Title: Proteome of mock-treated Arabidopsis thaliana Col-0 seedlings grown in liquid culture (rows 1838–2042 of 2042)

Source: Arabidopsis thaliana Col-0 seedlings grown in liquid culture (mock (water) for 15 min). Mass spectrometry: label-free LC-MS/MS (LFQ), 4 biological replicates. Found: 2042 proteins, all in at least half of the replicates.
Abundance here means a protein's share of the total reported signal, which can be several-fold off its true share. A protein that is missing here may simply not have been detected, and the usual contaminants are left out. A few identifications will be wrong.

{"gene": "At5g26710", "accession": "O82462", "description": "Glutamate--tRNA ligase, cytoplasmic", "share (ppm)": 13, "found in": "3/4"}
{"gene": "RBG6", "accession": "Q9FZ84", "description": "Small ribosomal subunit protein mS86", "share (ppm)": 13, "found in": "2/4"}
{"gene": "LKR/SDH", "accession": "Q9SMZ4", "description": "Alpha-aminoadipic semialdehyde synthase", "share (ppm)": 13, "found in": "3/4"}
{"gene": "ABCF3", "accession": "Q8H0V6", "description": "ABC transporter F family member 3", "share (ppm)": 13, "found in": "3/4"}
{"gene": "D14", "accession": "Q9SQR3", "description": "Strigolactone esterase D14", "share (ppm)": 13, "found in": "4/4"}
{"gene": "PGLP2", "accession": "Q8GWU0", "description": "Phosphoglycolate phosphatase 2", "share (ppm)": 13, "found in": "3/4"}
{"gene": "FLA6", "accession": "Q9SIL7", "description": "Fasciclin-like arabinogalactan protein 6", "share (ppm)": 12, "found in": "3/4"}
{"gene": "At2g43610", "accession": "O22842", "description": "Endochitinase At2g43610", "share (ppm)": 12, "found in": "4/4"}
{"gene": "RPL35AD/RPL35AC/RPL35AA", "accession": "P51422", "description": "Large ribosomal subunit protein eL33x", "share (ppm)": 12, "found in": "2/4"}
{"gene": "PEX4", "accession": "Q8LGF7", "description": "Protein PEROXIN-4", "share (ppm)": 12, "found in": "2/4"}
{"gene": "HXK1", "accession": "Q42525", "description": "Hexokinase-1", "share (ppm)": 12, "found in": "2/4"}
{"gene": "OSB2", "accession": "Q8GXH3", "description": "Protein OSB2, chloroplastic", "share (ppm)": 12, "found in": "3/4"}
{"gene": "GDPD5", "accession": "Q9C907", "description": "Glycerophosphodiester phosphodiesterase GDPD5", "share (ppm)": 12, "found in": "2/4"}
{"gene": "VPS29", "accession": "Q9STT2", "description": "Vacuolar protein sorting-associated protein 29", "share (ppm)": 12, "found in": "2/4"}
{"gene": "BAM3", "accession": "O23553", "description": "Beta-amylase 3, chloroplastic", "share (ppm)": 12, "found in": "2/4"}
{"gene": "P4H7", "accession": "Q8L970", "description": "Probable prolyl 4-hydroxylase 7", "share (ppm)": 12, "found in": "3/4"}
{"gene": "At3g13560", "accession": "Q94CD8", "description": "Glucan endo-1,3-beta-glucosidase 4", "share (ppm)": 12, "found in": "2/4"}
{"gene": "LYM1", "accession": "Q93ZH0", "description": "LysM domain-containing GPI-anchored protein 1", "share (ppm)": 12, "found in": "3/4"}
{"gene": "GYRBC", "accession": "Q9SS38", "description": "DNA gyrase subunit B, chloroplastic", "share (ppm)": 12, "found in": "3/4"}
{"gene": "FMOGS-OX3", "accession": "Q9SXE1", "description": "Flavin-containing monooxygenase FMO GS-OX3", "share (ppm)": 12, "found in": "2/4"}
{"gene": "FTSH4", "accession": "O80983", "description": "ATP-dependent zinc metalloprotease FTSH 4, mitochondrial", "share (ppm)": 12, "found in": "3/4"}
{"gene": "PTAC7", "accession": "Q8VZV9", "description": "Protein PLASTID TRANSCRIPTIONALLY ACTIVE 7", "share (ppm)": 12, "found in": "3/4"}
{"gene": "GET3D", "accession": "Q6DYE4", "description": "ATPase GET3D, chloroplastic", "share (ppm)": 12, "found in": "3/4"}
{"gene": "PFK7/PFK3", "accession": "Q9C5J7", "description": "ATP-dependent 6-phosphofructokinase 7", "share (ppm)": 12, "found in": "3/4"}
{"gene": "At4g27270", "accession": "Q6NQE2", "description": "Probable NAD(P)H dehydrogenase (quinone) FQR1-like 1", "share (ppm)": 12, "found in": "3/4"}
{"gene": "OS9", "accession": "Q8GWH3", "description": "Protein OS-9 homolog", "share (ppm)": 12, "found in": "2/4"}
{"gene": "SDR", "accession": "Q9ZW19", "description": "Tropinone reductase homolog At2g29360", "share (ppm)": 12, "found in": "3/4"}
{"gene": "At3g03920", "accession": "Q8VZT0", "description": "Putative H/ACA ribonucleoprotein complex subunit 1-like protein 1", "share (ppm)": 12, "found in": "2/4"}
{"gene": "IDH6", "accession": "Q8LG77", "description": "Isocitrate dehydrogenase [NAD] catalytic subunit 6, mitochondrial", "share (ppm)": 12, "found in": "3/4"}
{"gene": "LIP5", "accession": "Q9SZ15", "description": "Protein HOMOLOG OF MAMMALIAN LYST-INTERACTING PROTEIN 5", "share (ppm)": 12, "found in": "2/4"}
{"gene": "PAE3", "accession": "O80731", "description": "Pectin acetylesterase 3", "share (ppm)": 12, "found in": "3/4"}
{"gene": "ASB1", "accession": "Q42565", "description": "Anthranilate synthase beta subunit 1, chloroplastic", "share (ppm)": 11, "found in": "2/4"}
{"gene": "At1g04970", "accession": "Q9MAU5", "description": "Putative BPI/LBP family protein At1g04970", "share (ppm)": 11, "found in": "2/4"}
{"gene": "AKHSDH1", "accession": "Q9SA18", "description": "Bifunctional aspartokinase/homoserine dehydrogenase 1, chloroplastic", "share (ppm)": 11, "found in": "3/4"}
{"gene": "PVA12", "accession": "Q9SHC8", "description": "Vesicle-associated protein 1-2", "share (ppm)": 11, "found in": "3/4"}
{"gene": "LSF2", "accession": "Q9SRK5", "description": "Phosphoglucan phosphatase LSF2, chloroplastic", "share (ppm)": 11, "found in": "3/4"}
{"gene": "PP16-2", "accession": "Q9C8S6", "description": "16 kDa phloem protein 2", "share (ppm)": 11, "found in": "2/4"}
{"gene": "PNSB2", "accession": "Q94AQ8", "description": "Photosynthetic NDH subunit of subcomplex B 2, chloroplastic", "share (ppm)": 11, "found in": "4/4"}
{"gene": "GRXC1", "accession": "Q8L8T2", "description": "Glutaredoxin-C1", "share (ppm)": 11, "found in": "3/4"}
{"gene": "SRP-54C", "accession": "P49967", "description": "Signal recognition particle subunit SRP54 3", "share (ppm)": 11, "found in": "2/4"}
{"gene": "At5g08180", "accession": "Q9LEY9", "description": "H/ACA ribonucleoprotein complex subunit 2-like protein", "share (ppm)": 11, "found in": "3/4"}
{"gene": "PER73", "accession": "Q43873", "description": "Peroxidase 73", "share (ppm)": 11, "found in": "2/4"}
{"gene": "UBP14", "accession": "Q8L6Y1", "description": "Ubiquitin carboxyl-terminal hydrolase 14", "share (ppm)": 11, "found in": "3/4"}
{"gene": "PATL3", "accession": "Q56Z59", "description": "Patellin-3", "share (ppm)": 11, "found in": "3/4"}
{"gene": "RPL31", "accession": "Q9FWS4", "description": "Large ribosomal subunit protein bL31c", "share (ppm)": 11, "found in": "2/4"}
{"gene": "At1g64760", "accession": "Q6NKW9", "description": "Glucan endo-1,3-beta-glucosidase 8", "share (ppm)": 11, "found in": "3/4"}
{"gene": "PFK1", "accession": "Q9M0F9", "description": "ATP-dependent 6-phosphofructokinase 1", "share (ppm)": 10, "found in": "2/4"}
{"gene": "TOM20-4", "accession": "P82805", "description": "Mitochondrial import receptor subunit TOM20-4", "share (ppm)": 10, "found in": "3/4"}
{"gene": "SAMC1", "accession": "Q94AG6", "description": "S-adenosylmethionine carrier 1, chloroplastic/mitochondrial", "share (ppm)": 10, "found in": "4/4"}
{"gene": "SEC61G2/SEC61G1", "accession": "P0DI75", "description": "Protein transport protein Sec61 subunit gamma-2", "share (ppm)": 10, "found in": "2/4"}
{"gene": "LIL3.1", "accession": "Q9SYX1", "description": "Light-harvesting complex-like protein 3 isotype 1, chloroplastic", "share (ppm)": 10, "found in": "2/4"}
{"gene": "NUDT14", "accession": "Q9SZ63", "description": "Nudix hydrolase 14, chloroplastic", "share (ppm)": 10, "found in": "3/4"}
{"gene": "ILR1", "accession": "P54968", "description": "IAA-amino acid hydrolase ILR1", "share (ppm)": 10, "found in": "4/4"}
{"gene": "ndhK", "accession": "P56756", "description": "NAD(P)H-quinone oxidoreductase subunit K, chloroplastic", "share (ppm)": 10, "found in": "4/4"}
{"gene": "HEXO3", "accession": "Q8L7S6", "description": "Beta-hexosaminidase 3", "share (ppm)": 10, "found in": "3/4"}
{"gene": "VHA-d1", "accession": "Q9LJI5", "description": "V-type proton ATPase subunit d1", "share (ppm)": 10, "found in": "3/4"}
{"gene": "ABCF4", "accession": "Q9M1H3", "description": "ABC transporter F family member 4", "share (ppm)": 10, "found in": "3/4"}
{"gene": "MIND1", "accession": "Q9MBA2", "description": "Septum site-determining protein minD homolog, chloroplastic", "share (ppm)": 10, "found in": "3/4"}
{"gene": "FTSH1", "accession": "Q39102", "description": "ATP-dependent zinc metalloprotease FTSH 1, chloroplastic", "share (ppm)": 10, "found in": "2/4"}
{"gene": "CYP18-1", "accession": "Q9LPC7", "description": "Peptidyl-prolyl cis-trans isomerase CYP18-1", "share (ppm)": 9.9, "found in": "3/4"}
{"gene": "TPK1", "accession": "B9DGU7", "description": "Thiamine pyrophosphokinase 1", "share (ppm)": 9.9, "found in": "4/4"}
{"gene": "At5g58800", "accession": "Q9LUX9", "description": "Probable NAD(P)H dehydrogenase (quinone) FQR1-like 3", "share (ppm)": 9.9, "found in": "4/4"}
{"gene": "SNF4", "accession": "Q944A6", "description": "Sucrose nonfermenting 4-like protein", "share (ppm)": 9.9, "found in": "3/4"}
{"gene": "DRG3", "accession": "Q9SVA6", "description": "Developmentally-regulated G-protein 3", "share (ppm)": 9.8, "found in": "2/4"}
{"gene": "At5g45670", "accession": "Q9FK75", "description": "GDSL esterase/lipase At5g45670", "share (ppm)": 9.8, "found in": "3/4"}
{"gene": "PER62", "accession": "Q9FKA4", "description": "Peroxidase 62", "share (ppm)": 9.8, "found in": "2/4"}
{"gene": "PER72", "accession": "Q9FJZ9", "description": "Peroxidase 72", "share (ppm)": 9.7, "found in": "2/4"}
{"gene": "At3g16190", "accession": "Q93Z51", "description": "Probable inactive nicotinamidase At3g16190", "share (ppm)": 9.4, "found in": "2/4"}
{"gene": "PME51", "accession": "Q9LXD9", "description": "Probable pectinesterase/pectinesterase inhibitor 51", "share (ppm)": 9.4, "found in": "2/4"}
{"gene": "At3g01520", "accession": "Q8LGG8", "description": "Universal stress protein A-like protein", "share (ppm)": 9.1, "found in": "2/4"}
{"gene": "NOI4", "accession": "O22633", "description": "Protein NOI4", "share (ppm)": 9, "found in": "4/4"}
{"gene": "TDX", "accession": "Q8VWG7", "description": "TPR repeat-containing thioredoxin TDX", "share (ppm)": 9, "found in": "2/4"}
{"gene": "RANGAP1", "accession": "Q9LE82", "description": "RAN GTPase-activating protein 1", "share (ppm)": 8.9, "found in": "3/4"}
{"gene": "TIC32", "accession": "A2RVM0", "description": "Short-chain dehydrogenase TIC 32, chloroplastic", "share (ppm)": 8.9, "found in": "3/4"}
{"gene": "ASA2", "accession": "P32069", "description": "Anthranilate synthase alpha subunit 2, chloroplastic", "share (ppm)": 8.8, "found in": "2/4"}
{"gene": "At1g28670", "accession": "Q38894", "description": "GDSL esterase/lipase At1g28670", "share (ppm)": 8.8, "found in": "3/4"}
{"gene": "ADT2", "accession": "Q9SSE7", "description": "Arogenate dehydratase/prephenate dehydratase 2, chloroplastic", "share (ppm)": 8.8, "found in": "2/4"}
{"gene": "UBP13", "accession": "Q84WU2", "description": "Ubiquitin C-terminal hydrolase 13", "share (ppm)": 8.7, "found in": "2/4"}
{"gene": "LIP1", "accession": "Q9ZWT1", "description": "Lipoyl synthase, mitochondrial", "share (ppm)": 8.7, "found in": "3/4"}
{"gene": "UCH2", "accession": "O04482", "description": "Ubiquitin carboxyl-terminal hydrolase 2", "share (ppm)": 8.6, "found in": "3/4"}
{"gene": "CHI1", "accession": "P41088", "description": "Chalcone--flavanone isomerase 1", "share (ppm)": 8.6, "found in": "2/4"}
{"gene": "At3g04780", "accession": "Q9SQZ9", "description": "PITH domain-containing protein At3g04780", "share (ppm)": 8.6, "found in": "2/4"}
{"gene": "MTK", "accession": "Q9C6D2", "description": "Methylthioribose kinase", "share (ppm)": 8.5, "found in": "2/4"}
{"gene": "STR10", "accession": "Q9SR92", "description": "Rhodanese-like domain-containing protein 10", "share (ppm)": 8.5, "found in": "2/4"}
{"gene": "SCPL11/SCPL12", "accession": "Q2V465", "description": "Serine carboxypeptidase-like 11", "share (ppm)": 8.5, "found in": "4/4"}
{"gene": "At1g06960", "accession": "Q8H1S6", "description": "U2 small nuclear ribonucleoprotein B'' 2", "share (ppm)": 8.5, "found in": "2/4"}
{"gene": "ASN1", "accession": "P49078", "description": "Asparagine synthetase [glutamine-hydrolyzing] 1", "share (ppm)": 8.4, "found in": "2/4"}
{"gene": "At5g12190", "accession": "Q9FMP4", "description": "Splicing factor 3B subunit 6-like protein", "share (ppm)": 8.4, "found in": "3/4"}
{"gene": "At5g46580", "accession": "Q9LS25", "description": "Pentatricopeptide repeat-containing protein At5g46580, chloroplastic", "share (ppm)": 8.3, "found in": "2/4"}
{"gene": "AHP3", "accession": "Q9SAZ5", "description": "Histidine-containing phosphotransfer protein 3", "share (ppm)": 8.3, "found in": "3/4"}
{"gene": "XTH14", "accession": "Q9ZSU4", "description": "Xyloglucan endotransglucosylase/hydrolase protein 14", "share (ppm)": 8.3, "found in": "2/4"}
{"gene": "HPD", "accession": "P93836", "description": "4-hydroxyphenylpyruvate dioxygenase", "share (ppm)": 8.3, "found in": "2/4"}
{"gene": "At5g47570", "accession": "Q9FGK0", "description": "NADH dehydrogenase [ubiquinone] 1 beta subcomplex subunit 8, mitochondrial", "share (ppm)": 8.2, "found in": "2/4"}
{"gene": "CHMP1B", "accession": "Q9SSM4", "description": "ESCRT-related protein CHMP1B", "share (ppm)": 8.2, "found in": "2/4"}
{"gene": "TIF3A1", "accession": "Q9LD55", "description": "Eukaryotic translation initiation factor 3 subunit A", "share (ppm)": 8.2, "found in": "2/4"}
{"gene": "GPP2", "accession": "Q8VZP1", "description": "(DL)-glycerol-3-phosphatase 2", "share (ppm)": 8.2, "found in": "2/4"}
{"gene": "LOX1", "accession": "Q06327", "description": "Linoleate 9S-lipoxygenase 1", "share (ppm)": 8.2, "found in": "2/4"}
{"gene": "RLF", "accession": "Q9LXD1", "description": "Cytochrome b5 domain-containing protein RLF", "share (ppm)": 8.2, "found in": "2/4"}
{"gene": "NUP35", "accession": "O04326", "description": "Nuclear pore complex protein NUP35", "share (ppm)": 8, "found in": "2/4"}
{"gene": "2ODDC23.1", "accession": "Q84MB6", "description": "Homoarginine-6-hydroxylase 2-ODD-C23.1", "share (ppm)": 8, "found in": "3/4"}
{"gene": "ACA1", "accession": "O04846", "description": "Alpha carbonic anhydrase 1, chloroplastic", "share (ppm)": 7.9, "found in": "2/4"}
{"gene": "CHC1", "accession": "Q0WNJ6", "description": "Clathrin heavy chain 1", "share (ppm)": 7.9, "found in": "2/4"}
{"gene": "SPP", "accession": "Q9FIH8", "description": "Stromal processing peptidase, chloroplastic", "share (ppm)": 7.9, "found in": "2/4"}
{"gene": "PEP", "accession": "Q9SZH4", "description": "RNA-binding KH domain-containing protein PEPPER", "share (ppm)": 7.9, "found in": "3/4"}
{"gene": "GAT1", "accession": "Q9SEU7", "description": "Thioredoxin M3, chloroplastic", "share (ppm)": 7.9, "found in": "2/4"}
{"gene": "APR3", "accession": "P92980", "description": "5'-adenylylsulfate reductase 3, chloroplastic", "share (ppm)": 7.9, "found in": "4/4"}
{"gene": "RPI2", "accession": "Q9ZU38", "description": "Probable ribose-5-phosphate isomerase 2", "share (ppm)": 7.7, "found in": "2/4"}
{"gene": "RLPH2", "accession": "Q9SR62", "description": "Tyrosine-protein phosphatase RLPH2", "share (ppm)": 7.7, "found in": "2/4"}
{"gene": "FKBP20-2", "accession": "Q0WRJ7", "description": "Peptidyl-prolyl cis-trans isomerase FKBP20-2, chloroplastic", "share (ppm)": 7.7, "found in": "2/4"}
{"gene": "GAD1", "accession": "Q42521", "description": "Glutamate decarboxylase 1", "share (ppm)": 7.6, "found in": "2/4"}
{"gene": "MEE14", "accession": "Q9XIM0", "description": "CCG-binding protein 1", "share (ppm)": 7.5, "found in": "2/4"}
{"gene": "URH1", "accession": "Q9SJM7", "description": "Uridine nucleosidase 1", "share (ppm)": 7.5, "found in": "2/4"}
{"gene": "FIS1A", "accession": "Q9M1J1", "description": "Mitochondrial fission 1 protein A", "share (ppm)": 7.3, "found in": "2/4"}
{"gene": "YBEY", "accession": "Q8L5Z4", "description": "Endoribonuclease YBEY, chloroplastic", "share (ppm)": 7.3, "found in": "2/4"}
{"gene": "SGPP", "accession": "Q9ZVJ5", "description": "Haloacid dehalogenase-like hydrolase domain-containing protein Sgpp", "share (ppm)": 7.2, "found in": "3/4"}
{"gene": "SH3P2", "accession": "Q8VWF1", "description": "SH3 domain-containing protein 2", "share (ppm)": 7.2, "found in": "3/4"}
{"gene": "At5g08650", "accession": "Q9FNM5", "description": "Translation factor GUF1 homolog, chloroplastic", "share (ppm)": 7, "found in": "2/4"}
{"gene": "RIN1", "accession": "Q9FMR9", "description": "RuvB-like protein 1", "share (ppm)": 7, "found in": "2/4"}
{"gene": "At2g28490", "accession": "Q9SK09", "description": "Vicilin-like seed storage protein At2g28490", "share (ppm)": 7, "found in": "2/4"}
{"gene": "PEX5", "accession": "Q9FMA3", "description": "Peroxisome biogenesis protein 5", "share (ppm)": 6.9, "found in": "2/4"}
{"gene": "CSU2", "accession": "F4HVZ5", "description": "Protein COP1 SUPPRESSOR 2", "share (ppm)": 6.9, "found in": "2/4"}
{"gene": "VLN4", "accession": "O65570", "description": "Villin-4", "share (ppm)": 6.8, "found in": "2/4"}
{"gene": "BAG4", "accession": "Q8RX71", "description": "BAG family molecular chaperone regulator 4", "share (ppm)": 6.8, "found in": "2/4"}
{"gene": "CYS4", "accession": "Q84WT8", "description": "Cysteine proteinase inhibitor 4", "share (ppm)": 6.8, "found in": "2/4"}
{"gene": "DRP3A", "accession": "Q8S944", "description": "Dynamin-related protein 3A", "share (ppm)": 6.8, "found in": "2/4"}
{"gene": "At3g19950", "accession": "Q8LPN7", "description": "E3 ubiquitin-protein ligase RING1-like", "share (ppm)": 6.8, "found in": "3/4"}
{"gene": "RBP47B'", "accession": "Q8VXZ9", "description": "Polyadenylate-binding protein RBP47B'", "share (ppm)": 6.7, "found in": "2/4"}
{"gene": "HSP18.1/HSP17.6C", "accession": "P19037", "description": "18.1 kDa class I heat shock protein", "share (ppm)": 6.6, "found in": "3/4"}
{"gene": "SECA1", "accession": "Q9SYI0", "description": "Protein translocase subunit SECA1, chloroplastic", "share (ppm)": 6.6, "found in": "2/4"}
{"gene": "SYNO", "accession": "O48593", "description": "Asparagine--tRNA ligase, chloroplastic/mitochondrial", "share (ppm)": 6.6, "found in": "2/4"}
{"gene": "CGR2", "accession": "Q9M2Y6", "description": "Probable pectin methylesterase CGR2", "share (ppm)": 6.5, "found in": "2/4"}
{"gene": "PPD3", "accession": "Q9S720", "description": "PsbP domain-containing protein 3, chloroplastic", "share (ppm)": 6.5, "found in": "2/4"}
{"gene": "AKHSDH2", "accession": "O81852", "description": "Bifunctional aspartokinase/homoserine dehydrogenase 2, chloroplastic", "share (ppm)": 6.5, "found in": "2/4"}
{"gene": "FOLB1", "accession": "Q9SF23", "description": "Dihydroneopterin aldolase 1", "share (ppm)": 6.5, "found in": "4/4"}
{"gene": "ERABP1", "accession": "P33487", "description": "Auxin-binding protein 1", "share (ppm)": 6.4, "found in": "2/4"}
{"gene": "TWN2", "accession": "P93736", "description": "Valine--tRNA ligase, mitochondrial 1", "share (ppm)": 6.4, "found in": "2/4"}
{"gene": "At4g12130", "accession": "Q8L733", "description": "Putative transferase At4g12130, mitochondrial", "share (ppm)": 6.3, "found in": "2/4"}
{"gene": "VSR1", "accession": "P93026", "description": "Vacuolar-sorting receptor 1", "share (ppm)": 6.3, "found in": "2/4"}
{"gene": "IMPDH", "accession": "P47996", "description": "Inosine-5'-monophosphate dehydrogenase 1", "share (ppm)": 6.2, "found in": "2/4"}
{"gene": "ISA3", "accession": "Q9M0S5", "description": "Isoamylase 3, chloroplastic", "share (ppm)": 6.2, "found in": "2/4"}
{"gene": "At1g18440", "accession": "Q8GW64", "description": "Peptidyl-tRNA hydrolase, chloroplastic", "share (ppm)": 6.1, "found in": "2/4"}
{"gene": "PAE9", "accession": "B9DFR3", "description": "Pectin acetylesterase 9", "share (ppm)": 6, "found in": "3/4"}
{"gene": "AHA2", "accession": "P19456", "description": "ATPase 2, plasma membrane-type", "share (ppm)": 6, "found in": "2/4"}
{"gene": "RACK1C", "accession": "Q9LV28", "description": "Small ribosomal subunit protein RACK1x", "share (ppm)": 6, "found in": "2/4"}
{"gene": "HPCA1", "accession": "Q8GZ99", "description": "Leucine-rich repeat receptor protein kinase HPCA1", "share (ppm)": 5.9, "found in": "2/4"}
{"gene": "UGT71B1", "accession": "Q9LSY9", "description": "UDP-glycosyltransferase 71B1", "share (ppm)": 5.8, "found in": "2/4"}
{"gene": "NUP98A", "accession": "Q8RY25", "description": "Nuclear pore complex protein NUP98A", "share (ppm)": 5.7, "found in": "2/4"}
{"gene": "PCBER1", "accession": "Q9T030", "description": "Phenylcoumaran benzylic ether reductase 1", "share (ppm)": 5.6, "found in": "2/4"}
{"gene": "PEX19-1", "accession": "Q9SRQ3", "description": "Peroxisome biogenesis protein 19-1", "share (ppm)": 5.6, "found in": "2/4"}
{"gene": "PER35", "accession": "Q96510", "description": "Peroxidase 35", "share (ppm)": 5.5, "found in": "2/4"}
{"gene": "At1g28660", "accession": "Q9FPE4", "description": "GDSL esterase/lipase At1g28660", "share (ppm)": 5.3, "found in": "2/4"}
{"gene": "At1g28580", "accession": "Q9FXJ2", "description": "GDSL esterase/lipase At1g28580", "share (ppm)": 5.2, "found in": "2/4"}
{"gene": "GAMMACAL2", "accession": "Q9SMN1", "description": "Gamma carbonic anhydrase-like 2, mitochondrial", "share (ppm)": 5.1, "found in": "2/4"}
{"gene": "PAPP5", "accession": "Q84XU2", "description": "Serine/threonine-protein phosphatase 5", "share (ppm)": 5.1, "found in": "2/4"}
{"gene": "CCR1", "accession": "Q9S9N9", "description": "Cinnamoyl-CoA reductase 1", "share (ppm)": 5.1, "found in": "2/4"}
{"gene": "ABCI21", "accession": "Q9XF19", "description": "ABC transporter I family member 21", "share (ppm)": 5.1, "found in": "3/4"}
{"gene": "TTL", "accession": "Q9LVM5", "description": "Uric acid degradation bifunctional protein TTL", "share (ppm)": 5, "found in": "2/4"}
{"gene": "SBT1.3", "accession": "Q9FLI4", "description": "Subtilisin-like protease SBT1.3", "share (ppm)": 4.9, "found in": "2/4"}
{"gene": "MTV1", "accession": "Q9C5H4", "description": "Protein MODIFIED TRANSPORT TO THE VACUOLE 1", "share (ppm)": 4.9, "found in": "2/4"}
{"gene": "ACCT1", "accession": "Q9FIK7", "description": "Acetyl-CoA acetyltransferase 1", "share (ppm)": 4.9, "found in": "2/4"}
{"gene": "GET3C", "accession": "Q5XF80", "description": "ATPase GET3C", "share (ppm)": 4.9, "found in": "2/4"}
{"gene": "FHY", "accession": "Q84MD8", "description": "Bifunctional riboflavin kinase/FMN phosphatase", "share (ppm)": 4.8, "found in": "2/4"}
{"gene": "WIN2", "accession": "Q8RXV3", "description": "Probable protein phosphatase 2C 59", "share (ppm)": 4.7, "found in": "2/4"}
{"gene": "RH47", "accession": "Q8W4E1", "description": "DEAD-box ATP-dependent RNA helicase 47, mitochondrial", "share (ppm)": 4.7, "found in": "3/4"}
{"gene": "CID4", "accession": "Q94AM9", "description": "Polyadenylate-binding protein-interacting protein 4", "share (ppm)": 4.6, "found in": "2/4"}
{"gene": "PER67", "accession": "Q9LVL2", "description": "Peroxidase 67", "share (ppm)": 4.5, "found in": "2/4"}
{"gene": "P4H5", "accession": "Q24JN5", "description": "Prolyl 4-hydroxylase 5", "share (ppm)": 4.5, "found in": "2/4"}
{"gene": "NSF", "accession": "Q9M0Y8", "description": "Vesicle-fusing ATPase", "share (ppm)": 4.5, "found in": "2/4"}
{"gene": "SPS2", "accession": "Q76FS5", "description": "Solanesyl diphosphate synthase 2, chloroplastic", "share (ppm)": 4.4, "found in": "2/4"}
{"gene": "NCA1", "accession": "Q9M2V1", "description": "Protein NCA1", "share (ppm)": 4.3, "found in": "2/4"}
{"gene": "NSI", "accession": "Q7X9V3", "description": "GCN5-related N-acetyltransferase 2, chloroplastic", "share (ppm)": 4.3, "found in": "2/4"}
{"gene": "TAP46", "accession": "Q8LDQ4", "description": "PP2A regulatory subunit TAP46", "share (ppm)": 4.3, "found in": "2/4"}
{"gene": "DOX1", "accession": "Q9SGH6", "description": "Alpha-dioxygenase 1", "share (ppm)": 4.3, "found in": "2/4"}
{"gene": "CRS2A", "accession": "Q9FKN4", "description": "Chloroplastic group IIB intron splicing facilitator CRS2-A, chloroplastic", "share (ppm)": 4.2, "found in": "2/4"}
{"gene": "P58IPK", "accession": "Q9LYW9", "description": "DnaJ protein P58IPK homolog", "share (ppm)": 4.2, "found in": "2/4"}
{"gene": "BGLU15/BGLU13", "accession": "O64879", "description": "Beta-glucosidase 15", "share (ppm)": 4.1, "found in": "2/4"}
{"gene": "CML20", "accession": "O82659", "description": "Probable calcium-binding protein CML20", "share (ppm)": 4.1, "found in": "2/4"}
{"gene": "CRRSP55", "accession": "Q9LV60", "description": "Cysteine-rich repeat secretory protein 55", "share (ppm)": 4, "found in": "2/4"}
{"gene": "PMAT1", "accession": "Q940Z5", "description": "Phenolic glucoside malonyltransferase 1", "share (ppm)": 4, "found in": "2/4"}
{"gene": "ADF6", "accession": "Q9ZSK2", "description": "Actin-depolymerizing factor 6", "share (ppm)": 4, "found in": "2/4"}
{"gene": "At5g14450", "accession": "Q9LY84", "description": "GDSL esterase/lipase At5g14450", "share (ppm)": 3.9, "found in": "2/4"}
{"gene": "CYS5", "accession": "Q41916", "description": "Cysteine proteinase inhibitor 5", "share (ppm)": 3.6, "found in": "2/4"}
{"gene": "UKL3", "accession": "Q8VYB2", "description": "Uridine kinase-like protein 3", "share (ppm)": 3.5, "found in": "2/4"}
{"gene": "KTI12", "accession": "Q9LMH0", "description": "Protein KTI12 homolog", "share (ppm)": 3.3, "found in": "2/4"}
{"gene": "PP2AB2", "accession": "Q39247", "description": "Serine/threonine protein phosphatase 2A 55 kDa regulatory subunit B beta isoform", "share (ppm)": 3.2, "found in": "2/4"}
{"gene": "VPS37-1", "accession": "Q9SCP9", "description": "Vacuolar protein-sorting-associated protein 37 homolog 1", "share (ppm)": 3.2, "found in": "2/4"}
{"gene": "MSRB3", "accession": "Q9M0Z6", "description": "Peptide methionine sulfoxide reductase B3", "share (ppm)": 3.2, "found in": "2/4"}
{"gene": "LON1", "accession": "P93655", "description": "Lon protease homolog 1, mitochondrial", "share (ppm)": 3.1, "found in": "2/4"}
{"gene": "EMB514", "accession": "Q8L557", "description": "Protein EMBRYO DEFECTIVE 514", "share (ppm)": 3.1, "found in": "2/4"}
{"gene": "VPS60-2", "accession": "Q9FMC5", "description": "Vacuolar protein sorting-associated protein 60.2", "share (ppm)": 3.1, "found in": "2/4"}
{"gene": "GGH1", "accession": "Q9SYL6", "description": "Gamma-glutamyl hydrolase 1", "share (ppm)": 3.1, "found in": "2/4"}
{"gene": "SBTI1.1", "accession": "Q84WS0", "description": "Subtilisin-like protease SBT1.1", "share (ppm)": 2.9, "found in": "2/4"}
{"gene": "NOB1", "accession": "Q9FLL1", "description": "RNA-binding NOB1-like protein", "share (ppm)": 2.9, "found in": "2/4"}
{"gene": "FLS1", "accession": "Q96330", "description": "Flavonol synthase/flavanone 3-hydroxylase", "share (ppm)": 2.8, "found in": "2/4"}
{"gene": "GLCAK1", "accession": "Q93ZC9", "description": "Glucuronokinase 1", "share (ppm)": 2.8, "found in": "2/4"}
{"gene": "PER70", "accession": "Q9FMI7", "description": "Peroxidase 70", "share (ppm)": 2.8, "found in": "2/4"}
{"gene": "UGT78D1", "accession": "Q9S9P6", "description": "Flavonol-3-O-rhamnosyltransferase", "share (ppm)": 2.8, "found in": "2/4"}
{"gene": "HGO", "accession": "Q9ZRA2", "description": "Homogentisate 1,2-dioxygenase", "share (ppm)": 2.7, "found in": "2/4"}
{"gene": "TUBA1", "accession": "P11139", "description": "Tubulin alpha-1 chain", "share (ppm)": 2.7, "found in": "2/4"}
{"gene": "At4g31810", "accession": "Q8RXN4", "description": "Small ribosomal subunit protein mS47", "share (ppm)": 2.6, "found in": "2/4"}
{"gene": "HSP90-4", "accession": "O03986", "description": "Heat shock protein 90-4", "share (ppm)": 2.6, "found in": "2/4"}
{"gene": "MTERF4", "accession": "Q9ZT96", "description": "Transcription termination factor MTERF4, chloroplastic", "share (ppm)": 2.5, "found in": "2/4"}
{"gene": "UEV1B", "accession": "Q9CAB6", "description": "Ubiquitin-conjugating enzyme E2 variant 1B", "share (ppm)": 2.3, "found in": "2/4"}
{"gene": "ADK", "accession": "Q9ZUU1", "description": "Adenylate kinase 1, chloroplastic", "share (ppm)": 2.1, "found in": "2/4"}
{"gene": "RH22", "accession": "Q944S1", "description": "DEAD-box ATP-dependent RNA helicase 22", "share (ppm)": 1.6, "found in": "2/4"}